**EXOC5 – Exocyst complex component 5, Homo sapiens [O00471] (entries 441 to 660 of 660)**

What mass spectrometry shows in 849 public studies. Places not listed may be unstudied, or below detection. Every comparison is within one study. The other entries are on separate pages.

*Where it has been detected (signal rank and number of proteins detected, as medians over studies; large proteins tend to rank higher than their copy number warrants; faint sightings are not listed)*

- occipital cortex — #2400 of 3800 (1 study)
- Ramos cells — #3200 of 6700 (2 studies, 2900 to 3500)
- H460 cells — #3200 of 6500 (1 study)
- QBI-293 cells — #3300 of 7000 (1 study)
- H4 cells — #2800 of 5100 (1 study)
- NT2-D1 cells — #2700 of 4800 (1 study)
- PEER cells — #2300 of 3400 (1 study)
- DKFZ-BT40 cells — #3000 of 5600 (1 study)
- SK-OV-3 cells — #2700 of 4900 (2 studies, 2200 to 3300)
- A549-ACE2 cells (Homo sapiens with Severe acute respiratory syndrome-related coronavirus) — #3000 of 5700 (1 study)
- HSB-2 cells — #2300 of 3300 (1 study)
- luminal progenitor cells — #3000 of 5800 (1 study)
- KM12C cells — #3300 of 6800 (1 study)
- middle temporal gyrus — #2300 of 3200 (1 study)
- N/TERT-1 keratinocytes — #3300 of 6900 (1 study)
- LOUCY cells — #2400 of 3600 (1 study)
- neuroblastoma cells — #2500 of 3800 (1 study)
- MM.1S cells — #3200 of 6400 (4 studies, 2200 to 4300)
- DU145 cells — #3200 of 6200 (2 studies, 3000 to 3400)
- OMM2.5 cells — #2300 of 3400 (1 study)
- SUM159PT cells — #3000 of 5600 (5 studies, 2600 to 3600)
- thyroid gland — #2600 of 4100 (2 studies, 2500 to 2600)
- Huh7 cells (Homo sapiens with Severe acute respiratory syndrome coronavirus 2) — #3500 of 7600 (1 study)
- MDA-MB-415 cells — #2600 of 4000 (1 study)
- NCI-H292 cells — #3100 of 6000 (1 study)
- bronchoalveolar lavage fluid — #2700 of 4600 (1 study)
- HUVEC-CS cells — #3100 of 5900 (1 study)
- kidney — #3000 of 5400 (2 studies, 2700 to 3300)
- THP-1 cells — #3200 of 6100 (9 studies, middle half 2100 to 3700)
- ERα-CALUX cells — #2800 of 4700 (1 study)
- peripheral blood leukocytes — #2600 of 4100 (1 study)
- germinal vesicle oocytes — #3200 of 6000 (1 study)
- T-REx-293 cells — #3400 of 7100 (2 studies, 3000 to 3800)
- pancreas — #3300 of 6300 (2 studies, 3100 to 3400)
- SW480 and SW620 cells — #2500 of 3700 (1 study)
- subcutaneous adipose tissue — #2800 of 4800 (2 studies, 2100 to 3500)
- RCC4 cells — #3300 of 6300 (1 study)
- head and neck squamous cell carcinoma tumor — #3900 of 9200 (1 study)
- CCRF-CEM cells — #2500 of 3600 (1 study)
- U251 cells — #3400 of 6600 (2 studies, 2300 to 4500)
- liver — #3000 of 5200 (10 studies, middle half 2500 to 3300)
- SK-HEP-1 cells — #2500 of 3600 (1 study)
- SNU-387 cells — #3300 of 6300 (2 studies)
- MUTZ-3 cells — #2700 of 4200 (1 study)
- right atrial appendage — #2600 of 3900 (1 study)
- AGS cells — #3000 of 5300 (3 studies, 2700 to 3000)
- tumor pericytes — #3100 of 5600 (1 study)
- A375 cells — #3200 of 6100 (11 studies, middle half 2800 to 3600)
- KM12SM cells — #3400 of 6700 (1 study)
- LPS141 cells — #3400 of 6600 (1 study)
- high-grade glioma — #2800 of 4600 (1 study)
- 2-cell embryo — #3200 of 6100 (1 study)
- MEG-01 cells — #3600 of 7300 (2 studies, 3000 to 4100)
- PeTa cells — #2500 of 3700 (1 study)
- LS174T cells — #3300 of 6000 (1 study)
- T2 cells — #2900 of 4700 (1 study)
- JeKo-1 cells — #3200 of 5500 (1 study)
- AML cells — #3200 of 5800 (4 studies, 970 to 3900)
- SW620 cells — #3500 of 6800 (3 studies, 2000 to 3600)
- hepatocytes — #3100 of 5200 (1 study)
- A2780 cells — #3700 of 7600 (2 studies, 3200 to 4200)
- CD4+ CAR-T cells — #3100 of 5100 (1 study)
- OVCAR-3 cells — #4000 of 8700 (2 studies, 3500 to 4500)
- CD34+ bone marrow cells — #2800 of 4100 (1 study)
- left ventricle — #3200 of 5600 (4 studies, 2400 to 4000)
- Ewing sarcoma cells — #3700 of 7300 (1 study)
- Panc-1 cells — #3500 of 6600 (5 studies, 1200 to 3900)
- OE33 cells — #3200 of 5500 (1 study)
- aortic smooth muscle cells — #3100 of 5300 (1 study)
- breast — #3500 of 6600 (2 studies, 2400 to 4700)
- oral squamous cell carcinoma — #2900 of 4600 (1 study)
- HMy2.C1R cells — #3900 of 7700 (1 study)
- HBEC3-KT cells — #3000 of 4600 (1 study)
- MCF10A cells — #3800 of 7200 (5 studies, 3100 to 4200)
- heart — #2900 of 4400 (2 studies, 2900 to 3000)
- peripheral blood leukemia cells — #3400 of 5700 (2 studies, 3300 to 3400)
- HCT-15 cells — #3300 of 5400 (1 study)
- LGG275 astrocytoma cells — #3200 of 5300 (1 study)
- CD4+CCR6+ T cells — #3200 of 5000 (1 study)
- cholangiocytes — #3900 of 7500 (1 study)
- trophectoderm-like cells — #4200 of 8600 (1 study)
- myocardium — #3500 of 6000 (1 study)
- CaOV3 cells — #3200 of 5000 (1 study)
- HepG2 cells — #3800 of 7200 (15 studies, middle half 3100 to 4000)
- AC16 cells — #3600 of 6500 (2 studies, 3500 to 3700)
- BT40 cells — #3100 of 4600 (1 study)
- NIH:OVCAR-3 cells — #3200 of 4900 (1 study)
- MDA-MB-231-LM2 cells — #3400 of 5600 (1 study)
- A431 cells — #4100 of 8000 (2 studies, 3600 to 4500)
- myotubes — #3200 of 4800 (1 study)
- SK-BR-3 cells — #3400 of 5600 (1 study)
- BE(2)-C cells — #3900 of 7400 (1 study)
- SK-MEL-2 cells — #3800 of 6600 (1 study)
- skin tumor — #3800 of 6500 (1 study)
- bone marrow plasma cells — #3600 of 5900 (1 study)
- colon cancer cells — #3700 of 6100 (1 study)
- jejunal enteroids — #3900 of 6700 (1 study)
- HEK293T cells (Homo sapiens with Severe acute respiratory syndrome coronavirus 2) — #3400 of 5200 (1 study)
- CD8+ CAR-T cells — #3800 of 6400 (1 study)
- LUHMES cells — #3300 of 4700 (2 studies, 2600 to 4000)
- memory T cells — #3600 of 5500 (1 study)
- LNCaP cells — #3900 of 6400 (4 studies, 3200 to 4800)
- H1299 cells — #4100 of 7300 (3 studies, 2500 to 4700)
- THP-1 cells (Homo sapiens with Semliki Forest virus) — #3400 of 4900 (1 study)
- colorectal adenoma — #3500 of 5200 (2 studies, 3500 to 3600)
- naive T cells — #3600 of 5400 (1 study)
- IGROV1 cells — #3600 of 5200 (1 study)
- KURAMOCHI cells — #3500 of 5100 (1 study)
- jejunal mucosa — #4000 of 6400 (1 study)
- MD55A3 cells — #4400 of 7700 (1 study)
- A375R cells — #3900 of 5600 (1 study)
- PEO1 cells — #4200 of 6300 (1 study)
- jejunal enterocytes — #4200 of 6200 (1 study)
- MFM223 and MDA-MB-231 cells — #4600 of 6900 (1 study)
- OV231 cells — #4700 of 7200 (1 study)
- OPM-2 cells — #5100 of 8100 (1 study)
- mammary xenograft tumor (Homo sapiens with Mus musculus) — #5400 of 8300 (1 study)
- LP-1 cells — #5500 of 8100 (1 study)

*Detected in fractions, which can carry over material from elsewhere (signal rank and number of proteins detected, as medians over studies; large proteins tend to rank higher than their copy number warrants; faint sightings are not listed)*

- blood plasma, depleted of abundant proteins — #490 of 2200 (1 study)
- fetal cortex cerebroids, insoluble extracellular matrix fraction — #530 of 2500 (1 study)
- HEK293 cells, polysome fractions 9-10 — #570 of 2900 (1 study)
- Jurkat cells, extracellular vesicles — #640 of 3600 (1 study)
- A549 cells, early endosomes (Homo sapiens with Influenza A virus) — #930 of 7400 (1 study)
- fibroblasts, organelles — #920 of 6700 (1 study)
- fibroblasts, organelles (Homo sapiens with Murine respirovirus) — #920 of 6700 (1 study)
- cerebral cortex, synaptoneurosomes — #840 of 5400 (1 study)
- plasma cells, cell surface — #750 of 3500 (1 study)
- IMR-90 cells, insoluble fraction — #1100 of 7300 (1 study)
- Huh7 cells, cytoplasm — #1000 of 5700 (1 study)
- LAPC-4 cells, extracellular vesicles — #1100 of 5600 (1 study)
- brain white matter, myelin — #980 of 4600 (1 study)
- metastatic melanoma tissue, extracellular vesicles — #1200 of 6000 (1 study)
- SHEP21N cells, membranes — #930 of 3200 (1 study)
- A549 cells, late endosomes (Homo sapiens with Influenza A virus) — #1400 of 7200 (1 study)
- spinal cord, synaptoneurosomes — #1300 of 5500 (1 study)
- K562 cells, NP-40-soluble fraction — #1400 of 5400 (1 study)
- cerebral cortex, microvessels — #1500 of 6100 (1 study)
- fibroblasts, nucleus (Homo sapiens with Murine respirovirus) — #1600 of 6600 (1 study)
- fibroblasts, nucleus — #1800 of 6600 (1 study)
- angular gyrus, sarkosyl-insoluble fraction — #2000 of 7500 (1 study)
- glioblastoma cells, mitochondria-associated membranes — #2100 of 7500 (1 study)

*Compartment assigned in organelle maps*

- plasma membrane (UniProt gives cytoplasm and midbody) — HFFF2 cells, fibroblasts, HEK293 cells, A549 cells
- cytosol, including cytoskeleton — HCC827 cells, NCI-H322 cells, U251 cells
- cytosol — NCI-H1568 cells, NCI-H2009 cells

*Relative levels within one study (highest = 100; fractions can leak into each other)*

- hepatic stellate cells 100, liver sinusoidal endothelial cells 99, Kupffer cells 73, hepatocytes 12
- Kasumi-1 cells 100, HL-60 cells 100, KG-1 cells 91, Mono-Mac-6 cells 87, down to MM1 cells 35
- TT cells 100, COR-L24 cells 75, KYSE-270 cells 51, SU.86.86 cells 42
- SNU-387 cells 100, SNU-182 cells 94, HuH-1 cells 86, PLC/PRF/5 cells 82, down to HuH-6 cells 47
- Panc 10.05 cells 100, PANC-1 cells 82, HPAC cells 77, SW1990 cells 69, down to AsPC-1 cells 40
- SNU-387 cells 100, SNU-182 cells 94, HuH-1 cells 88, PLC/PRF/5 cells 83, down to PH5CM-LTb1 cells 46
- fractions of neural stem cells: cytosol 100, whole 82, nucleus 38

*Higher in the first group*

- RTCB knockout vs non-targeting control, both pre-treated with interferon alpha, in human A549 lung adenocarcinoma cells pre-treated with interferon alpha: 1.6-fold (n=4)
- PRDX6 knockdown vs control siRNA, in human A549 lung carcinoma cells: 2.1-fold (n=3)
- SARS-CoV-2 infection (24 h) vs mock, in human Calu-3 cells: 1.5-fold (n=3)
- cortical organoids (IDMA medium) vs undifferentiated iPSCs, in 10-week cortical organoids differentiated from human induced pluripotent stem cells vs human induced pluripotent stem cells (UCLiOO017-A-1 line): 2.9-fold (n=3)
- cortical organoids (BrainPhys medium) vs undifferentiated iPSCs, in 10-week cortical organoids differentiated from human induced pluripotent stem cells vs human induced pluripotent stem cells (UCLiOO017-A-1 line): 2.9-fold (n=3)
- 14 days of differentiation (PBS) vs undifferentiated, in human neural stem cells differentiated in culture for 14 days vs human neural stem cells in culture: 1.5-fold (n=3)
- 90 days of differentiation vs undifferentiated stem cells, in human neocortex-derived neuroepithelial stem cell cultures: 1.5-fold (n=3)
- MG132 vs DMSO in cysteine-free medium, in human HEK293T cells: 1.7-fold (n=4)
- Ngn2-induced neurons (18 days) vs hiPSCs, in human hiPSC-derived Ngn2-induced neurons vs human hiPSCs: 1.8-fold (n=2)
- day 2 vs day 0 of neuronal differentiation, in H9 human embryonic stem cells differentiating into induced neurons by NGN2 induction: 1.3-fold (n=2)
- day 4 vs day 0 of neuronal differentiation, in H9 human embryonic stem cells differentiating into induced neurons by NGN2 induction: 1.3-fold (n=2)
- day 6 vs day 0 of neuronal differentiation, in H9 human embryonic stem cells differentiating into induced neurons by NGN2 induction: 1.4-fold (n=2)
- day 8 vs day 0 of neuronal differentiation, in H9 human embryonic stem cells differentiating into induced neurons by NGN2 induction: 1.4-fold (n=2); this study has 2 more such comparisons
- day 40 neurons vs undifferentiated iPSCs, in human iPSC-derived NGN2-induced glial-free excitatory neurons (igNeurons) differentiated from iPSCs: 1.8-fold (n=3)
- day 7 of neuronal induction vs undifferentiated iPSCs, in human iPSC-derived cells carrying doxycycline-inducible NGN2, cultured feeder-free: 2-fold (n=3)
- day 14 of neuronal induction vs undifferentiated iPSCs, in human iPSC-derived cells carrying doxycycline-inducible NGN2, cultured feeder-free: 2-fold (n=3)
- day 7 of neuronal differentiation vs undifferentiated iPSCs, in human KOLF2.1J iPSCs differentiated into neurons in culture: 1.8-fold (n=5)
- day 10 of neuronal differentiation vs undifferentiated iPSCs, in human KOLF2.1J iPSCs differentiated into neurons in culture: 2.1-fold (n=5)
- day 14 of neuronal differentiation vs undifferentiated iPSCs, in human KOLF2.1J iPSCs differentiated into neurons in culture: 2.1-fold (n=5)
- day 21 of neuronal differentiation vs undifferentiated iPSCs, in human KOLF2.1J iPSCs differentiated into neurons in culture: 2-fold (n=5)
- day 28 of neuronal differentiation vs undifferentiated iPSCs, in human KOLF2.1J iPSCs differentiated into neurons in culture: 2-fold (n=5)
- differentiation day 4 (96 h) vs proliferating myoblasts (day -1), in immortalized human KM155C25 skeletal muscle satellite cells: 1.4-fold (n=3)
- hepatocellular carcinoma tumor vs adjacent non-tumor tissue, in liver tissue from patients with hepatocellular carcinoma: 1.6-fold (n=124)
- day 15 of differentiation vs day 0, wild type, in human LUHMES cells differentiated towards neurons in culture: 2.7-fold (n=3)
- long-term estrogen deprivation vs parental regular medium, in human MCF7 breast cancer cells: 1.7-fold (n=3)
- palbociclib (7 days) vs DMSO, in serum-containing medium, in human MDA-MB-231 breast cancer cells: 1.3-fold (n=2)
- PC3 prostate cancer cells vs benign RWPE-1 cells, both in MEM, in human PC3 prostate cancer cells vs human RWPE-1 benign prostate epithelial cells: 1.7-fold (n=3)
- day 3 vs day 0 of neuronal induction, 2D culture, in human ReNcell neural stem cells differentiated into neurons: 1.4-fold (n=2)
- day 8 vs day 0 of neuronal induction, 2D culture, in human ReNcell neural stem cells differentiated into neurons: 1.8-fold (n=2)
- day 18 vs day 0 of neuronal induction, 2D culture, in human ReNcell neural stem cells differentiated into neurons: 1.8-fold (n=2)
- day 8 vs day 0 of neuronal induction, 3D culture, in human ReNcell neural stem cells differentiated into neurons: 1.5-fold (n=2)
- day 18 vs day 0 of neuronal induction, 3D culture, in human ReNcell neural stem cells differentiated into neurons: 1.8-fold (n=2)
- differentiated vs undifferentiated, wild type, in human SH-SY5Y neuroblastoma cells: 1.6-fold (n=3)
- 2% DMSO vs N2B27 medium without DMSO, in human naive pluripotent stem cells differentiated in 2D culture toward trophectoderm: 1.6-fold

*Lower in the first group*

- EBV infection (4 days) vs uninfected, in primary B cells isolated from human peripheral blood and cultured: 1.4-fold (n=3)
- EBV infection (7 days) vs uninfected, in primary B cells isolated from human peripheral blood and cultured: 1.5-fold (n=3)
- EBV infection (14 days) vs uninfected, in primary B cells isolated from human peripheral blood and cultured: 1.6-fold (n=3)
- EBV infection (28 days) vs uninfected, in primary B cells isolated from human peripheral blood and cultured: 1.6-fold (n=3)
- development group (neonates and infants) vs children and adults, in brain microvessels isolated from post-mortem human cortex: 1.6-fold (n=10)
- cerebral amyloid angiopathy vs non-demented controls (Braak 0-3), in frontal cortex tissue homogenates from human donors: 1.8-fold (n=5)
- iPSC 201B7 vs parental dermal fibroblasts, in human induced pluripotent stem cells 201B7 vs human dermal fibroblasts HDF1388 in culture: 1.7-fold (n=3)
- lesional psoriasis skin vs healthy control skin, in laser-microdissected inner epidermis (excluding stratum corneum) of human skin biopsies: 1.6-fold (n=8)
- ATP6V1E1 knockdown vs non-targeting control, in lysosomes isolated by Lyso-IP from human K562 CRISPRi cells (total lysosomal extract): 1.4-fold (n=3)
- aortic valve stenosis vs mitral valve regurgitation, in left ventricular myocardial tissue of human adults: 1.7-fold (n=17)
- LNCaP prostate cancer cells vs benign RWPE-1 cells, both in MEM, in human LNCaP prostate cancer cells vs human RWPE-1 benign prostate epithelial cells: 1.6-fold (n=3)
- 100 nM crenolanib vs DMSO control, in extracellular vesicles secreted by human MOLM-14 acute myeloid leukemia cells: 1.4-fold (n=3)
- 7 days after wounding vs 1 day after wounding, in full-thickness skin biopsies from leg wounds of healthy older adults: 1.3-fold (n=14)

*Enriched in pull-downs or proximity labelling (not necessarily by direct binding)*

- mycBirA*-Rab11a vs mycBirA* alone, in streptavidin pull-downs from human A2780 ovarian cancer cells expressing mycBirA*: quantified only in Rab11a (n=4)
- APEX2-ILK induced vs not induced, in streptavidin pull-downs of BN2-labeled proteins from human cells with doxycycline-inducible APEX2-ILK: 2.3-fold (n=3)
- wild-type Sec61b pull-down vs control pull-down, in Sec61b pull-downs from human HEK293 cells: 10-fold (n=2)
- wild-type Sec61b pull-down with ER stress-inducing drug vs control pull-down, in Sec61b pull-downs from human HEK293 cells: 10-fold (n=2)
- wild-type iRhom2-3xHA pull-down vs GFP control, in anti-HA immunoprecipitates from human HEK293 cells stably expressing GFP or HA-tagged mouse iRhom2: quantified only in wild-type iRhom2 (n=3)
- SH-SZT2 pull-down (starved) vs SH-GFP pull-down, in anti-Strep pull-downs from human HEK293 Flp-In T-REx cells inducibly expressing SH-tagged bait: quantified only in SZT2 starved (n=6)
- PSMC2-BirA* pull-down vs BirA* alone, in streptavidin pull-downs from human HEK293T (Flp-In T-REx 293) cells with tetracycline-induced expression of the biotin ligase BirA*, grown with biotin: 4.4-fold (n=4)
- Flag-UBL3 pull-down vs Flag empty vector, in anti-FLAG pull-downs from human MDA-MB-231 cells: 7.5-fold (n=3)
- Flag-UBL3 pull-down vs Flag-UBL3 C113/114A mutant pull-down, in anti-FLAG pull-downs from human MDA-MB-231 cells: quantified only in Flag-UBL3 (n=3)
- StcE E447D pull-down vs unenriched lysate, in StcE E447D mucin pull-downs from human SK-BR-3 breast cancer cell lysate vs human SK-BR-3 breast cancer cell lysate: 32-fold (n=3)
- SLAP-Flag pull-down vs control pull-down, in anti-Flag pull-downs from human SW620 colorectal cancer cells: 3.6-fold (n=3)

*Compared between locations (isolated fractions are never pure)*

- late vs early endosomes, infected without amphotericin B, in Homo sapiens A549 cells: 1.6-fold lower (n=3)
- nucleus vs cytosol, resting cells, in Homo sapiens CD4+ T cells: 2.8-fold lower (n=3)
- membrane/organelle fraction vs cytosol, resting cells, in Homo sapiens CD4+ T cells: 1.8-fold lower (n=3)
- fibroblasts vs iPSCs, in Homo sapiens: 1.5-fold higher (n=3)
- hepatic stellate cells vs hepatocytes, in Homo sapiens: 8.4-fold higher (n=3)
- 100,000 g pellet vs 10,000 g pellet, in extracellular vesicles from conditioned medium of human Jurkat cells: 1.6-fold higher (n=3)
- liver sinusoidal endothelial cells vs hepatocytes, in Homo sapiens: 8-fold higher (n=3)
- nucleus vs whole cell input, in human neural stem cells: 2.1-fold lower (n=4)
- nucleus vs cytosol, in human neural stem cells: 2.6-fold lower (n=4)
- small extracellular vesicles vs cell lysate, in human SW480 colorectal cancer cells: quantified only in SW480 sEV (n=3)
- extracellular vesicles vs whole cell lysate, in Homo sapiens trophectoderm stem cells: 5.1-fold higher (n=6)